## Tb927.8.6240 – STOP axonemal protein in Trypanosoma brucei [Tb927.8.6240:mRNA-p1]

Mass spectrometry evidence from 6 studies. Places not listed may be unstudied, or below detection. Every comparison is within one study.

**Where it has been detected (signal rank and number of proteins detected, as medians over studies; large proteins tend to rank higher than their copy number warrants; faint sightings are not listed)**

  bloodstream form  rank 270 of 3900 (1 study)
  cultured cells  rank 410 of 3700 (4 studies, 220 to 470)

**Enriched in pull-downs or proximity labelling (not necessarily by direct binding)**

  TbVPS23 pull-down vs untagged control pull-down [anti-GFP pull-downs from cryomilled Trypanosoma brucei cells]: 2.5x (n=2)